# tif35 (Eukaryotic translation initiation factor 3 subunit G) in Schizosaccharomyces pombe

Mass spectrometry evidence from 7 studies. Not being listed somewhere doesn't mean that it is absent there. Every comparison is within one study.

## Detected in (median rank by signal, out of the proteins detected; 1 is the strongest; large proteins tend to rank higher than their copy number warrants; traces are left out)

- cultured cells | #490 of 1800 (4 studies, 330 to 580)

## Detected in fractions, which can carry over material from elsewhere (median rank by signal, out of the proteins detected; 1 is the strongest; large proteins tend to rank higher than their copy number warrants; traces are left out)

- cultured cells, culture medium | #220 of 2800 (1 study)

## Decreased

- Schizosaccharomyces pombe whole-cell lysates; phosphate-free medium for 8 h vs before starvation: 1.6-fold
- Schizosaccharomyces pombe whole-cell lysates; phosphate-free medium for 12 h vs before starvation: 1.7-fold
- Schizosaccharomyces pombe whole-cell lysates; phosphate-free medium for 24 h vs before starvation: 1.9-fold
- culture medium of Schizosaccharomyces pombe cells grown in defined synthetic medium for 12 h; phosphate starvation for 12 h vs phosphate-replete medium: 2.1-fold (n=3)

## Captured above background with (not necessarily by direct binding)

- anti-HA pull-downs from fission yeast cells; Ino80-3HA pull-down vs untagged control: 2.8-fold (n=3)